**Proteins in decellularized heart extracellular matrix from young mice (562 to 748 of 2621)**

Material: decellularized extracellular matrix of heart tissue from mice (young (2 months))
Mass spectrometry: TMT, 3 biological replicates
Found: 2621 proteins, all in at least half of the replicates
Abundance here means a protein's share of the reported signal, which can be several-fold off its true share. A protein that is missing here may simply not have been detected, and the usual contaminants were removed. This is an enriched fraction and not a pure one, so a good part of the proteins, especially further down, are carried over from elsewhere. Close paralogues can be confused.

| Gene | Protein | Share (ppm) | Known location |
| --- | --- | --- | --- |
| Rad23b | UV excision repair protein RAD23 homolog B | 110 | nucleus and cytoplasm |
| Actr1a | Alpha-centractin | 110 | cytoplasm and cytoskeleton |
| Gcdh | Glutaryl-CoA dehydrogenase, mitochondrial | 110 | mitochondrion |
| Tuba1b | Tubulin alpha-1B chain | 110 | cytoplasm and cytoskeleton |
| Ilk | Scaffold protein ILK | 110 | cell junction and focal adhesion |
| Stom | Stomatin | 100 | cell membrane and cytoplasm |
| Uba1 | Ubiquitin-like modifier-activating enzyme 1 | 100 | cytoplasm and mitochondrion |
| Mcur1 | Mitochondrial calcium uniporter regulator 1 | 100 | mitochondrion |
| Hnrnpa2b1 | Heterogeneous nuclear ribonucleoproteins A2/B1 | 100 | nucleus and nucleoplasm |
| Plin2 | Perilipin-2 | 100 | membrane and lipid droplet |
| Pabpc1 | Polyadenylate-binding protein 1 | 100 | cytoplasm and stress granule |
| Rabgap1 | Rab GTPase-activating protein 1 | 100 | cytoplasm and cytosol |
| Rars1 | Arginine--tRNA ligase, cytoplasmic | 100 | cytoplasm and cytosol |
| Ywhag | 14-3-3 protein gamma | 100 | cytoplasm and cytosol |
| Pfkp | ATP-dependent 6-phosphofructokinase, platelet type | 100 | cytoplasm |
| Hsd17b8 | (3R)-3-hydroxyacyl-CoA dehydrogenase | 100 | mitochondrion |
| Use1 | Vesicle transport protein USE1 | 100 | endoplasmic reticulum |
| Ank1 | Ankyrin-1 | 100 | cytoplasm and cytoskeleton |
| Wdr1 | WD repeat-containing protein 1 | 100 | cytoplasm and cytoskeleton |
| Rps26 | Small ribosomal subunit protein eS26 | 100 | cytoplasm and cytosol |
| Dstn | Destrin | 100 |  |
| Upf1 | Regulator of nonsense transcripts 1 | 100 | cytoplasm and p-body |
| Cma1 | Chymase | 100 | secreted and cytoplasmic granule |
| Mrpl2 | Large ribosomal subunit protein uL2m | 100 | mitochondrion |
| Adprhl1 | Inactive ADP-ribosyltransferase ARH2 | 100 | cytoplasm and myofibril |
| Abcb8 | Mitochondrial potassium channel ATP-binding subunit | 100 | mitochondrion |
| Mecp2 | Methyl-CpG-binding protein 2 | 100 | nucleus |
| Tmem143 | Transmembrane protein 143 | 100 | membrane |
| Rbm24 | RNA-binding protein 24 | 100 | nucleus and cytoplasm |
| Ahcy | Adenosylhomocysteinase | 100 | cytoplasm and melanosome |
| Myh3 | Myosin-3 | 99 | cytoplasm and myofibril |
| Ndufs5 | NADH dehydrogenase [ubiquinone] iron-sulfur protein 5 | 97 | mitochondrion |
| Acyp2 | Acylphosphatase-2 | 97 |  |
| Palld | Palladin | 97 | cytoplasm and cytoskeleton |
| Xirp1 | Xin actin-binding repeat-containing protein 1 | 97 | cell junction and adherens junction |
| Col15a1 | Collagen alpha-1(XV) chain | 96 | secreted and extracellular space |
| Asb2 | Ankyrin repeat and SOCS box protein 2 | 96 | cytoplasm and cytoskeleton |
| Serpinb6 | Serpin B6 | 96 | cytoplasm |
| Kars1 | Lysine--tRNA ligase | 96 | cytoplasm and cytosol |
| Mmaa | Methylmalonic aciduria type A homolog, mitochondrial | 96 | mitochondrion and cytoplasm |
| Vps13a | Intermembrane lipid transfer protein VPS13A | 96 | mitochondrion and endoplasmic reticulum |
| Mthfd1 | C-1-tetrahydrofolate synthase, cytoplasmic | 96 | cytoplasm |
| Arcn1 | Coatomer subunit delta | 96 | cytoplasm and Golgi |
| Ndufa13 | NADH dehydrogenase [ubiquinone] 1 alpha subcomplex subunit 13 | 96 | mitochondrion and nucleus |
| Ap2b1 | AP-2 complex subunit beta | 96 | cell membrane and membrane |
| Mfap2 | Microfibrillar-associated protein 2 | 95 | secreted and extracellular space |
| Pdcd5 | Programmed cell death protein 5 | 95 |  |
| Pdlim1 | PDZ and LIM domain protein 1 | 95 | cytoplasm and cytoskeleton |
| Rac1 | Ras-related C3 botulinum toxin substrate 1 | 95 | cell membrane and melanosome |
| Cisd3 | CDGSH iron-sulfur domain-containing protein 3, mitochondrial | 94 | mitochondrion |
| Chmp2b | Charged multivesicular body protein 2b | 94 | cytoplasm and cytosol |
| Bckdhb | 2-oxoisovalerate dehydrogenase subunit beta, mitochondrial | 94 | mitochondrion |
| Ndufb11 | NADH dehydrogenase [ubiquinone] 1 beta subcomplex subunit 11, mitochondrial | 93 | mitochondrion |
| Col5a2 | Collagen alpha-2(V) chain | 93 | secreted and extracellular space |
| Pafah1b1 | Platelet-activating factor acetylhydrolase IB subunit beta | 92 | cytoplasm and cytoskeleton |
| Arpc1b | Actin-related protein 2/3 complex subunit 1B | 92 | cytoplasm and cytoskeleton |
| Hspa12b | Heat shock 70 kDa protein 12B | 92 |  |
| Ivd | Isovaleryl-CoA dehydrogenase, mitochondrial | 92 | mitochondrion |
| Lasp1 | LIM and SH3 domain protein 1 | 92 | cytoplasm and cell cortex |
| Hsd17b10 | 3-hydroxyacyl-CoA dehydrogenase type-2 | 92 | mitochondrion |
| Efemp1 | EGF-containing fibulin-like extracellular matrix protein 1 | 92 | secreted and extracellular space |
| Tjp1 | Tight junction protein 1 | 91 | cell membrane and cell junction |
| Vcan | Versican core protein | 91 | secreted and extracellular space |
| Aldob | Fructose-bisphosphate aldolase B | 91 | cytoplasm and cytosol |
| Slc25a22 | Mitochondrial glutamate carrier 1 | 91 | mitochondrion |
| Pnpt1 | Polyribonucleotide nucleotidyltransferase 1, mitochondrial | 90 | cytoplasm and mitochondrion |
| Acot9 | Acyl-coenzyme A thioesterase 9, mitochondrial | 90 | mitochondrion |
| Lgals9 | Galectin-9 | 90 | cytoplasm and nucleus |
| Tf | Serotransferrin | 90 | secreted |
| Hnrnpa0 | Heterogeneous nuclear ribonucleoprotein A0 | 90 | nucleus |
| Gdi2 | Rab GDP dissociation inhibitor beta | 89 | cytoplasm and membrane |
| Ubr4 | E3 ubiquitin-protein ligase UBR4 | 89 | cytoplasm and cytoskeleton |
| Pgam2 | Phosphoglycerate mutase 2 | 89 |  |
| Homer2 | Homer protein homolog 2 | 88 | cytoplasm and cell membrane |
| Vps13c | Intermembrane lipid transfer protein VPS13C | 88 | mitochondrion and lipid droplet |
| Cpt1a | Carnitine O-palmitoyltransferase 1, liver isoform | 88 | mitochondrion |
| Prxl2b | Prostamide/prostaglandin F synthase | 88 | cytoplasm and cytosol |
| Ank3 | Ankyrin-3 | 88 | cytoplasm and cytoskeleton |
| Asph | Aspartyl/asparaginyl beta-hydroxylase | 88 | endoplasmic reticulum and sarcoplasmic reticulum membrane |
| Ncl | Nucleolin | 88 | nucleus and nucleolus |
| Armc1 | Armadillo repeat-containing protein 1 | 87 | cytoplasm and mitochondrion |
| Smc1a | Structural maintenance of chromosomes protein 1A | 87 | nucleus and chromosome |
| Aldh1b1 | Aldehyde dehydrogenase X, mitochondrial | 87 | mitochondrion |
| Uso1 | General vesicular transport factor p115 | 86 | cytoplasm and cytosol |
| Arpc2 | Actin-related protein 2/3 complex subunit 2 | 86 | cytoplasm and cytoskeleton |
| Usp9x | Ubiquitin carboxyl-terminal hydrolase 9X | 86 | cytoplasm and cytosol |
| Gfm2 | Ribosome-releasing factor 2, mitochondrial | 86 | mitochondrion |
| Cttn | Src substrate cortactin | 86 | cytoplasm and cytoskeleton |
| Agrn | Agrin | 85 | synapse and cell membrane |
| Mgll | Monoglyceride lipase | 85 | cytoplasm and cytosol |
| Filip1 | Filamin-A-interacting protein 1 | 85 | cytoplasm and cytoskeleton |
| Bdh2 | Dehydrogenase/reductase SDR family member 6 | 85 | cytoplasm |
| Lrp1 | Prolow-density lipoprotein receptor-related protein 1 | 85 | cell membrane and membrane |
| Rpn1 | Dolichyl-diphosphooligosaccharide--protein glycosyltransferase subunit 1 | 85 | endoplasmic reticulum |
| Phldb1 | Pleckstrin homology-like domain family B member 1 | 84 |  |
| Cenpv | Centromere protein V | 84 | chromosome and centromere |
| Son | Protein SON | 84 | nucleus |
| Nexn | Nexilin | 84 | cytoplasm and cytoskeleton |
| Ephx2 | Bifunctional epoxide hydrolase 2 | 83 | cytoplasm and peroxisome |
| Smtn | Smoothelin | 83 | cytoplasm and cytoskeleton |
| Mapt | Microtubule-associated protein tau | 83 | cytoplasm and cytosol |
| Ndufs4 | NADH dehydrogenase [ubiquinone] iron-sulfur protein 4, mitochondrial | 83 | mitochondrion |
| Got1 | Aspartate aminotransferase, cytoplasmic | 83 | cytoplasm |
| Apoa4 | Apolipoprotein A-IV | 82 | secreted |
| Ctnnb1 | Catenin beta-1 | 82 | cytoplasm and nucleus |
| Rap1a | Ras-related protein Rap-1A | 82 | cell membrane and cell junction |
| Tmem70 | Transmembrane protein 70, mitochondrial | 81 | mitochondrion |
| Slc8a1 | Sodium/calcium exchanger 1 | 81 | cell membrane |
| Fundc2 | FUN14 domain-containing protein 2 | 81 | mitochondrion and nucleus |
| Tardbp | TAR DNA-binding protein 43 | 81 | nucleus and cytoplasm |
| Gspt1 | Eukaryotic peptide chain release factor GTP-binding subunit ERF3A | 80 |  |
| Coq3 | Ubiquinone biosynthesis O-methyltransferase, mitochondrial | 80 | mitochondrion |
| Dysf | Dysferlin | 80 | cell membrane and sarcolemma |
| Ogn | Mimecan | 79 | secreted and extracellular space |
| Mrpl28 | Large ribosomal subunit protein bL28m | 79 | mitochondrion |
| Dynll1 | Dynein light chain 1, cytoplasmic | 79 | cytoplasm and cytoskeleton |
| Prkar2a | cAMP-dependent protein kinase type II-alpha regulatory subunit | 79 | cytoplasm and cell membrane |
| Slc25a42 | Mitochondrial coenzyme A transporter SLC25A42 | 79 | mitochondrion |
| Eif3d | Eukaryotic translation initiation factor 3 subunit D | 79 | cytoplasm |
| Drg1 | Developmentally-regulated GTP-binding protein 1 | 79 | nucleus and cytoplasm |
| Unc45b | Protein unc-45 homolog B | 79 | cytoplasm and myofibril |
| Raly | RNA-binding protein Raly | 79 | nucleus |
| Eef1b | Elongation factor 1-beta | 78 |  |
| Rpl38 | Large ribosomal subunit protein eL38 | 78 | cytoplasm |
| Spg7 | Mitochondrial inner membrane m-AAA protease component paraplegin | 77 | mitochondrion |
| Mrpl45 | Large ribosomal subunit protein mL45 | 77 | mitochondrion |
| Slc27a1 | Long-chain fatty acid transport protein 1 | 77 | cell membrane and mitochondrion |
| Ap1b1 | AP-1 complex subunit beta-1 | 77 | cytoplasmic vesicle and clathrin-coated vesicle membrane |
| Pdap1 | 28 kDa heat- and acid-stable phosphoprotein | 77 |  |
| Dap3 | Small ribosomal subunit protein mS29 | 76 | mitochondrion |
| Col4a3 | Collagen alpha-3(IV) chain | 76 | secreted and extracellular space |
| Mrpl39 | Large ribosomal subunit protein mL39 | 76 | mitochondrion |
| Gart | Trifunctional purine biosynthetic protein adenosine-3 | 76 |  |
| Map3k20 | Mitogen-activated protein kinase kinase kinase 20 | 76 | cytoplasm and nucleus |
| Dlst | Dihydrolipoyllysine-residue succinyltransferase component of 2-oxoglutarate dehydrogenase complex, mitochondrial | 76 | mitochondrion and nucleus |
| Calr | Calreticulin | 75 | endoplasmic reticulum and cytoplasm |
| Tsfm | Elongation factor Ts, mitochondrial | 75 | mitochondrion |
| Ucp3 | Putative mitochondrial transporter UCP3 | 75 | mitochondrion |
| Rab2a | Ras-related protein Rab-2A | 75 | endoplasmic reticulum and melanosome |
| Eif2s1 | Eukaryotic translation initiation factor 2 subunit 1 | 75 | cytoplasm and stress granule |
| Rpl29 | Large ribosomal subunit protein eL29 | 75 | cytoplasm |
| Dtna | Dystrobrevin alpha | 75 | cytoplasm and synapse |
| Epb41 | Protein 4.1 | 75 | nucleus and cytoplasm |
| Atp1b1 | Sodium/potassium-transporting ATPase subunit beta-1 | 74 | cell membrane and apical cell membrane |
| Cox7b | Cytochrome c oxidase subunit 7B, mitochondrial | 74 | mitochondrion |
| Copb2 | Coatomer subunit beta' | 74 | cytoplasm and cytosol |
| Pfn1 | Profilin-1 | 74 | cytoplasm and cytoskeleton |
| Arfgap2 | ADP-ribosylation factor GTPase-activating protein 2 | 74 | cytoplasm and Golgi |
| Hspb6 | Heat shock protein beta-6 | 74 | cytoplasm and nucleus |
| mt-Nd2 | NADH-ubiquinone oxidoreductase chain 2 | 73 | mitochondrion |
| Ndufaf6 | NADH dehydrogenase (ubiquinone) complex I, assembly factor 6 | 73 | mitochondrion |
| Rab10 | Ras-related protein Rab-10 | 73 | cytoplasmic vesicle membrane and Golgi |
| Mtco2 | Cytochrome c oxidase subunit 2 | 73 | mitochondrion |
| Sfpq | Splicing factor, proline- and glutamine-rich | 72 | nucleus and cytoplasm |
| Tmx2 | Thioredoxin-related transmembrane protein 2 | 72 | endoplasmic reticulum and mitochondrion |
| Lyn | Tyrosine-protein kinase Lyn | 72 | cell membrane and nucleus |
| Perm1 | PGC-1 and ERR-induced regulator in muscle protein 1 | 72 | cytoplasm and nucleus |
| Eif3a | Eukaryotic translation initiation factor 3 subunit A | 72 | cytoplasm and cytoskeleton |
| Arpc4 | Actin-related protein 2/3 complex subunit 4 | 71 | cytoplasm and cytoskeleton |
| Thbs1 | Thrombospondin-1 | 71 | secreted and cell surface |
| Mrps12 | Small ribosomal subunit protein uS12m | 71 | mitochondrion |
| Ranbp2 | E3 SUMO-protein ligase RanBP2 | 71 | nucleus and nuclear pore complex |
| Mfn2 | Mitofusin-2 | 71 | mitochondrion |
| Aco1 | Cytoplasmic aconitate hydratase | 71 | cytoplasm and cytosol |
| Mrps2 | Small ribosomal subunit protein uS2m | 71 | mitochondrion |
| Col24a1 | Collagen alpha-1(XXIV) chain | 71 | secreted and extracellular space |
| Sh3kbp1 | SH3 domain-containing kinase-binding protein 1 | 71 | cytoplasm and cytoskeleton |
| F13b | Coagulation factor XIII B chain | 71 | secreted |
| Rps27 | Small ribosomal subunit protein eS27 | 70 | cytoplasm and nucleus |
| Aimp2 | Aminoacyl tRNA synthase complex-interacting multifunctional protein 2 | 70 | cytoplasm and cytosol |
| Spryd4 | SPRY domain-containing protein 4 | 70 |  |
| Fahd2a | Oxaloacetate tautomerase Fahd2a, mitochondrial | 70 | mitochondrion |
| Mpv17 | Mitochondrial inner membrane protein Mpv17 | 70 | mitochondrion |
| Cavin2 | Caveolae-associated protein 2 | 70 | cytoplasm and cytosol |
| Nampt | Nicotinamide phosphoribosyltransferase | 70 | nucleus and cytoplasm |
| Dpysl3 | Dihydropyrimidinase-related protein 3 | 70 | cytoplasm and cell projection |
| Mfap5 | Microfibrillar-associated protein 5 | 70 | secreted and extracellular space |
| Apex1 | DNA repair nuclease/redox regulator APEX1 | 69 | nucleus and nucleolus |
| Mtch1 | Mitochondrial carrier homolog 1 | 69 | mitochondrion |
| Hnrnph1 | Heterogeneous nuclear ribonucleoprotein H | 69 | nucleus and nucleoplasm |
| Cluh | Clustered mitochondria protein homolog | 69 | cytoplasm and cytoplasmic granule |
| Rps17 | Small ribosomal subunit protein eS17 | 69 | cytoplasm and nucleus |
| Eif2s2 | Eukaryotic translation initiation factor 2 subunit 2 | 69 | cytoplasm and cytosol |
| Psmd3 | 26S proteasome non-ATPase regulatory subunit 3 | 69 |  |
| Pdk2 | [Pyruvate dehydrogenase (acetyl-transferring)] kinase isozyme 2, mitochondrial | 68 | mitochondrion |
| Tns2 | Tensin-2 | 68 | cell junction and focal adhesion |
| Sptb | Spectrin beta chain, erythrocytic | 68 | cytoplasm and cytoskeleton |